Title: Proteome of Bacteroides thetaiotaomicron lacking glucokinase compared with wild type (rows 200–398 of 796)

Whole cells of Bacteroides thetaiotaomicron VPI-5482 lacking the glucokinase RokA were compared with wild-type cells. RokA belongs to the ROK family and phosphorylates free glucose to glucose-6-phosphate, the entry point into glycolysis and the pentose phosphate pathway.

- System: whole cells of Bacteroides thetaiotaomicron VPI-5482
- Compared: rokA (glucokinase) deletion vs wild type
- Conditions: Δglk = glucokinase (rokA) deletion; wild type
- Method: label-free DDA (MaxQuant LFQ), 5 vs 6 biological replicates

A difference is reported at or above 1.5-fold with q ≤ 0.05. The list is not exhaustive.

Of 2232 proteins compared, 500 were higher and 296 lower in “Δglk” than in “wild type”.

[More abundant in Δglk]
Probable secreted glycosyl hydrolase (BT_3469): 7.7-fold, 5/5 agree; Succinate--CoA ligase [ADP-forming] subunit beta (sucC): 7.6-fold, 5/5 agree; Putative pyridine nucleotide-disulfide oxidoreductase (BT_1542): 7.6-fold, 5/5 agree; SusD homolog (BT_2625): 7.5-fold, 5/5 agree; SusD homolog (BT_1773): 7.5-fold, 2/2 agree; pyridoxal kinase (EC 2.7.1.35) (BT_4458): 7.5-fold, 5/5 agree; Alkyl hydroperoxide reductase C (EC 1.11.1.26) (Peroxiredoxin) (Thioredoxin peroxidase) (BT_2812): 7.4-fold, 5/5 agree; SusD homolog (BT_4246): 7.3-fold, 5/5 agree; Putative outer membrane protein, probably involved in nutrient binding (BT_3346): 7.2-fold, 5/5 agree; Neuramindase-like protein (BT_2751): 7-fold, 5/5 agree; Lipocalin-like domain-containing protein (BT_4202): 6.9-fold, 5/5 agree; HEAT repeat domain-containing protein (BT_1935): 6.8-fold, 5/5 agree; DNA-(apurinic or apyrimidinic site) lyase (EC 4.2.99.18) (BT_4488): 6.8-fold, 5/5 agree.
Succinate--CoA ligase (sucD): 6.5-fold, 5/5 agree; Catalase (EC 1.11.1.6) (BT_1971): 6.4-fold, 5/5 agree; 7-alpha-hydroxysteroid dehydrogenase (BT_1911): 6.2-fold, 5/5 agree; DUF4251 domain-containing protein (BT_0157): 6.2-fold, 5/5 agree; Polyphosphate kinase 2-like protein (BT_0778): 6.1-fold, 5/5 agree; HdeD family acid-resistance protein (BT_1330): 6-fold, 5/5 agree; Alpha-1,3-galactosidase B (glaB): 5.8-fold, 5/5 agree; Thioredoxin C-2 (BT_0219): 5.8-fold, 5/5 agree; Conserved protein with a conserved patatin-like phospholipase domain (BT_1016): 5.8-fold, 5/5 agree; NAD-dependent epimerase/dehydratase (BT_4553): 5.7-fold, 5/5 agree; Xylanase (BT_1008): 5.7-fold, 5/5 agree; DUF4136 domain-containing protein (BT_2437): 5.6-fold, 5/5 agree; Aspartate ammonia-lyase (BT_2755): 5.6-fold, 5/5 agree.
Dihydrolipoamide acetyltransferase component of pyruvate dehydrogenase complex (EC 2.3.1.-) (BT_0311): 5.5-fold, 5/5 agree; DUF4840 domain-containing protein (BT_1287): 5.5-fold, 5/5 agree; Alpha-amylase SusG (susG): 5.4-fold, 5/5 agree; Peptide methionine sulfoxide reductase MsrB (EC 1.8.4.12) (Peptide-methionine (R)-S-oxide reductase)] (msrA): 5.3-fold, 5/5 agree; ribose-5-phosphate isomerase (EC 5.3.1.6) (BT_1986): 5.3-fold, 5/5 agree; Glycoside hydrolase, family 35 (BT_2807): 5.2-fold, 5/5 agree; 2-oxoisovalerate dehydrogenase beta subunit (BT_0312): 5.2-fold, 5/5 agree; Putative inosine-uridine preferring nucleoside hydrolase (BT_2808): 5.2-fold, 5/5 agree; DUF4361 domain-containing protein (BT_2624): 5.2-fold, 5/5 agree; OMP_b-brl domain-containing protein (BT_2438): 5.1-fold, 5/5 agree; C_GCAxxG_C_C family protein (BT_0631): 4.9-fold, 5/5 agree; Alkyl hydroperoxide reductase subunit F (BT_2811): 4.9-fold, 5/5 agree; Putative nitroreductase (BT_1006): 4.9-fold, 5/5 agree.
Biotin carboxyl carrier protein (BT_1448): 4.9-fold, 5/5 agree; Propionyl-CoA carboxylase beta chain (BT_1450): 4.8-fold, 5/5 agree; SusC homolog (BT_0867): 4.8-fold, 5/5 agree; Putative cardiolipin synthetase (BT_2046): 4.8-fold, 5/5 agree; Fer4_19 domain-containing protein (BT_1494): 4.7-fold, 5/5 agree; Putative RNA-binding protein rbpA (BT_1887): 4.6-fold, 5/5 agree; DUF4988 domain-containing protein (BT_1502): 4.6-fold, 5/5 agree; Nitroreductase (BT_3392): 4.6-fold, 5/5 agree; Major outer membrane protein OmpA (BT_3852): 4.6-fold, 5/5 agree; SusD homolog (BT_2806): 4.6-fold, 5/5 agree; Arylsulfatase (BT_1636): 4.6-fold, 5/5 agree; SusD homolog (BT_3789): 4.6-fold, 5/5 agree; 2,3-bisphosphoglycerate-dependent phosphoglycerate mutase 2 (gpmA2): 4.6-fold, 5/5 agree.
Biotin carboxylase (EC 6.3.4.14) (Acetyl-coenzyme A carboxylase biotin carboxylase subunit A) (BT_1449): 4.4-fold, 5/5 agree; Sialidase (Neuraminidase) (BT_0455): 4.4-fold, 5/5 agree; Dihydrolipoyl dehydrogenase (EC 1.8.1.4) (BT_0309): 4.4-fold, 5/5 agree; Chaperone protein ClpB (clpB): 4.4-fold, 5/5 agree; RNA polymerase ECF-type sigma factor (BT_2569): 4.3-fold, 5/5 agree; L-lactate permease (BT_1453): 4.3-fold, 5/5 agree; Putative Pirin family protein (BT_1576): 4.3-fold, 5/5 agree; 2-nitropropane dioxygenase-like dioxygenase (BT_1555): 4.3-fold, 5/5 agree; Regulatory protein RecX (recX): 4.2-fold, 5/5 agree; Alpha-glucosidase, putative (BT_0132): 4.2-fold, 3/3 agree; Putative alpha-1,6-mannanase (BT_3792): 4.2-fold, 5/5 agree; Phosphate-specific transport system accessory protein PhoU (BT_1320): 4.1-fold, 5/5 agree; Glutathione peroxidase (BT_3971): 4.1-fold, 5/5 agree.
Oxidoreductase, putative glycolate oxidase (BT_4455): 4.1-fold, 5/5 agree; Putative metal-dependent hydrolase (BT_1924): 4.1-fold, 5/5 agree; Putative RNA-binding protein rbpA (BT_3840): 4-fold, 5/5 agree; ATP-dependent Clp protease (BT_0898): 4-fold, 5/5 agree; Pyridoxine/pyridoxamine 5'-phosphate oxidase (pdxH): 4-fold, 5/5 agree; Putative cell surface protein (BT_1792): 4-fold, 5/5 agree; Concanavalin A-like lectin/glucanase (BT_3791): 3.9-fold, 5/5 agree; SusC homolog (BT_4081): 3.9-fold, 5/5 agree; Transporter, AcrB/D/F family (BT_1694): 3.9-fold, 5/5 agree; Flavodoxin (BT_0313): 3.9-fold, 5/5 agree; Putative transport protein (BT_2000): 3.9-fold, 2/2 agree; DUF488 family protein (BT_4698): 3.9-fold, 5/5 agree; Glycoside hydrolase family 95 (BT_3155): 3.8-fold, 5/5 agree.
SusD homolog (BT_1439): 3.8-fold, 5/5 agree; OMP_b-brl domain-containing protein (BT_3223): 3.8-fold, 5/5 agree; Possible Pirin family protein (BT_0187): 3.8-fold, 5/5 agree; Putatuve glycosylhydrolase (BT_3467): 3.8-fold, 5/5 agree; Putative two-component system response regulator (BT_0524): 3.8-fold, 5/5 agree; Putative proline dehydrogenase/delta-1-pyrroline-5-carboxylate dehydraogenase (BT_3115): 3.7-fold, 5/5 agree; Lipoprotein (BT_1927): 3.7-fold, 5/5 agree; Outer membrane efflux protein (BT_1695): 3.7-fold, 5/5 agree; Cell surface protein (BT_1512): 3.6-fold, 5/5 agree; Periplasmic linker protein, putative multidrug resistance protein (BT_1693): 3.6-fold, 5/5 agree; Putative electron transport protein (BT_4456): 3.6-fold, 5/5 agree; Putative sugar nucleotide epimerase (BT_4493): 3.6-fold, 5/5 agree; Glycosyltransferase, family 8 (BT_1179): 3.6-fold, 5/5 agree.
Glycoside hydrolase family 29 (BT_4713): 3.6-fold, 5/5 agree; Fructose-bisphosphate aldolase class I (BT_1659): 3.5-fold, 5/5 agree; Conserved protein, with a conserved TPR domain (BT_1675): 3.5-fold, 5/5 agree; SusD homolog (BT_0484): 3.5-fold, 5/5 agree; SusC homolog (BT_1440): 3.5-fold, 5/5 agree; Beta-hexosaminidase (BT_0460): 3.4-fold, 5/5 agree; YkuD domain-containing protein (BT_1831): 3.4-fold, 5/5 agree; D-ribitol-5-phosphate phosphatase (BT_0970): 3.4-fold, 5/5 agree; 5-methyltetrahydrofolate--homocysteine methyltransferase or methionine synthase (BT_0249): 3.4-fold, 5/5 agree.

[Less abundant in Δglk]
MaoC-like domain-containing protein (BT_4503): 2.2-fold, 5/5 agree; Putative phosphatase/phosphohexomutase (BT_0697): 2.2-fold, 5/5 agree; Uridylate kinase (pyrH): 2.2-fold, 5/5 agree; PCMD domain-containing protein (BT_3745): 2.2-fold, 5/5 agree; SusD homolog (BT_3855): 2.2-fold, 5/5 agree; Malonyl CoA-acyl carrier protein transacylase (EC 2.3.1.39) (BT_0789): 2.2-fold, 5/5 agree; NADH-quinone oxidoreductase subunit B (nuoB): 2.2-fold, 5/5 agree; Acetolactate synthase (EC 2.2.1.6) (BT_2077): 2.2-fold, 5/5 agree; tRNA nucleotidyltransferase (BT_1975): 2.2-fold, 5/5 agree; Lipoprotein, putative (BT_2257): 2.1-fold, 5/5 agree; Outer membrane porin F (BT_0418): 2.1-fold, 5/5 agree; Secreted protein (BT_3188): 2.1-fold, 4/4 agree; 3-isopropylmalate dehydratase (EC 4.2.1.33) (BT_1859): 2.1-fold, 5/5 agree; Putative membrane fusion protein (BT_2251): 2.1-fold, 5/5 agree; NADH-quinone oxidoreductase subunit C/D (nuoC): 2.1-fold, 5/5 agree; NADPH-dependent glutamate synthase small chain (BT_4310): 2.1-fold, 5/5 agree; Putative metallo-beta-lactamase superfamily hydrolase (BT_0822): 2.1-fold, 5/5 agree; OMP_b-brl domain-containing protein (BT_0225): 2.1-fold, 5/5 agree; ABC transporter ATP-binding protein (BT_1242): 2.1-fold, 5/5 agree; 3-methyl-2-oxobutanoate hydroxymethyltransferase (panB): 2.1-fold, 5/5 agree; Serine palmitoyltransferase (spt): 2.1-fold, 5/5 agree; Carbon starvation protein A (BT_1742): 2.1-fold, 4/4 agree; Biotin carboxylase (EC 6.3.4.14) (Acetyl-coenzyme A carboxylase biotin carboxylase subunit A) (BT_1915): 2.1-fold, 5/5 agree; O-acetylhomoserine (Thiol)-lyase (BT_1923): 2.1-fold, 5/5 agree; phosphoserine phosphatase (EC 3.1.3.3) (O-phosphoserine phosphohydrolase) (BT_0832): 2.1-fold, 5/5 agree; 4-deoxy-L-threo-5-hexosulose-uronate ketol-isomerase 1 (kduI1): 2.1-fold, 5/5 agree; Acetohydroxy-acid isomeroreductase (BT_2074): 2-fold, 5/5 agree; Putative GMP synthase [glutamine-hydrolyzing] 2 (guaA2): 2-fold, 5/5 agree; Putative transmembrane sensor (BT_1727): 2-fold, 5/5 agree.
ATP-dependent 6-phosphofructokinase 2 (pfkA2): 2-fold, 5/5 agree; Adenylate kinase (adk): 2-fold, 5/5 agree; NADPH-dependent 7-cyano-7-deazaguanine reductase (queF): 2-fold, 5/5 agree; FKBP-type peptidyl-prolyl cis-transisomerase (Trigger factor) (BT_3841): 2-fold, 5/5 agree; Altronate oxidoreductase (uxaB): 2-fold, 5/5 agree; Putative periplasmic protein (BT_0923): 2-fold, 5/5 agree; 6-phosphogluconolactonase (6PGL) (EC 3.1.1.31) (pgl): 2-fold, 5/5 agree; Concanavalin A-like lectin/glucanase (BT_3860): 2-fold, 5/5 agree; Inosine-5'-monophosphate dehydrogenase (IMP dehydrogenase) (IMPD) (IMPDH) (EC 1.1.1.205) (guaB): 2-fold, 5/5 agree; Acetate kinase (ackA): 1.9-fold, 5/5 agree; Putative oxalate:formate antiporter (BT_4379): 1.9-fold, 5/5 agree; Serine hydroxymethyltransferase (glyA): 1.9-fold, 5/5 agree; GxGYxY motif-containing protein (BT_3859): 1.9-fold, 5/5 agree; CDP-glucose 4,6-dehydratase (BT_1350): 1.9-fold, 5/5 agree; Pyrophosphate--fructose 6-phosphate 1-phosphotransferase (pfp): 1.9-fold, 5/5 agree; Peptidase (BT_0149): 1.9-fold, 5/5 agree; Crp/Fnr family transcriptional regulator (BT_1234): 1.9-fold, 4/4 agree; Putative UDP-glucuronic acid epimerase (BT_1342): 1.9-fold, 5/5 agree; Glucose-1-phosphate thymidylyltransferase (EC 2.7.7.24) (BT_2017): 1.9-fold, 5/5 agree; Multidrug efflux membrane fusion protein (BT_2252): 1.9-fold, 5/5 agree; AcrB/AcrD family multidrug resistance protein (BT_3338): 1.9-fold, 5/5 agree; Fimbrillin family protein (BT_3147): 1.8-fold, 5/5 agree; SusC homolog (BT_0439): 1.8-fold, 5/5 agree; Ion-translocating oxidoreductase complex subunit D (EC 7.-.-.-) (Rnf electron transport complex subunit D) (rnfD): 1.8-fold, 4/4 agree; Tyrosine recombinase XerC (xerC): 1.8-fold, 5/5 agree; dTDP-glucose 4,6-dehydratase (EC 4.2.1.46) (BT_2016): 1.8-fold, 5/5 agree; OMP_b-brl domain-containing protein (BT_2676): 1.8-fold, 3/3 agree; 3-isopropylmalate dehydratase large subunit (leuC): 1.8-fold, 5/5 agree; AAA_5 domain-containing protein (BT_3908): 1.8-fold, 5/5 agree.
SusD homolog (BT_3311): 1.8-fold, 5/5 agree; tryptophan--tRNA ligase (EC 6.1.1.2) (BT_3864): 1.8-fold, 5/5 agree; 2-isopropylmalate synthase (EC 2.3.3.13) (Alpha-IPM synthase) (Alpha-isopropylmalate synthase) (leuA): 1.8-fold, 5/5 agree; Putative peroxidase family protein (BT_1219): 1.8-fold, 5/5 agree; Histidine--tRNA ligase (hisS): 1.8-fold, 5/5 agree; Sec-independent protein translocase protein TatA (tatA): 1.8-fold, 5/5 agree; SusC homolog (BT_3239): 1.8-fold, 5/5 agree; Chorismate mutase/prephenate dehydratase (TyrA) (BT_3933): 1.8-fold, 5/5 agree; 4-deoxy-L-threo-5-hexosulose-uronate ketol-isomerase 2 (kduI2): 1.8-fold, 5/5 agree; carbamoyl-phosphate synthase (glutamine-hydrolyzing) (EC 6.3.5.5) (Carbamoyl-phosphate synthetase ammonia chain) (BT_3866): 1.8-fold, 5/5 agree; Putative tRNA/rRNA methyltransferase (BT_0811): 1.8-fold, 5/5 agree; Folylpolyglutamate synthase (BT_1335): 1.8-fold, 5/5 agree; Isoleucine--tRNA ligase (ileS): 1.8-fold, 5/5 agree; phosphate acetyltransferase (EC 2.3.1.8) (BT_3692): 1.8-fold, 5/5 agree; Putative aminoglycoside phosphotransferase (BT_1634): 1.8-fold, 5/5 agree; Transcriptional regulator (BT_2685): 1.8-fold, 5/5 agree; Quinoprotein amine dehydrogenase (BT_3067): 1.8-fold, 4/4 agree; Glycoside transferase family 2 (BT_3622): 1.8-fold, 5/5 agree; Inositol-3-phosphate synthase 1 (BT_1526): 1.8-fold, 5/5 agree; Formate-dependent phosphoribosylglycinamide formyltransferase (purT): 1.8-fold, 5/5 agree; UDP-N-acetylenolpyruvoylglucosamine reductase (murB): 1.8-fold, 5/5 agree; Endo-beta-N-acetylglucosaminidase F2 (Mannosyl-glycoprotein endo-beta-N-acetyl-glucosaminidase F2) (BT_3753): 1.8-fold, 2/2 agree; SusC homolog (BT_3310): 1.8-fold, 5/5 agree; Putative cytidylate kinase (BT_2093): 1.8-fold, 5/5 agree; OMP_b-brl_2 domain-containing protein (BT_0323): 1.8-fold, 5/5 agree; Putative TPR domain protein (BT_4254): 1.8-fold, 5/5 agree; Ribosomal protein L11 methyltransferase (prmA): 1.7-fold, 4/4 agree; DUF6562 domain-containing protein (BT_3148): 1.7-fold, 5/5 agree; Glucose-6-phosphate 1-dehydrogenase (G6PD) (EC 1.1.1.49) (zwf): 1.7-fold, 5/5 agree.
DUF4923 domain-containing protein (BT_1084): 1.7-fold, 5/5 agree; Outer membrane assembly protein (BT_4129): 1.7-fold, 5/5 agree; Cysteine--tRNA ligase (cysS): 1.7-fold, 5/5 agree; SusD homolog (BT_3238): 1.7-fold, 5/5 agree; DUF4861 domain-containing protein (BT_4186): 1.7-fold, 4/4 agree; Putative Type I restriction enzyme MjaXP specificity protein (BT_4540): 1.7-fold, 5/5 agree; SusD homolog (BT_3520): 1.7-fold, 4/4 agree; Leucine-rich repeat domain-containing protein (BT_1240): 1.7-fold, 5/5 agree; Large ribosomal subunit protein bL28 (rpmB): 1.7-fold, 5/5 agree; Putative transcriptional regulator (BT_4229): 1.7-fold, 5/5 agree; Peptidyl-prolyl cis-trans isomerase (BT_4371): 1.7-fold, 5/5 agree; CDP-abequose synthase (BT_1348): 1.7-fold, 4/4 agree.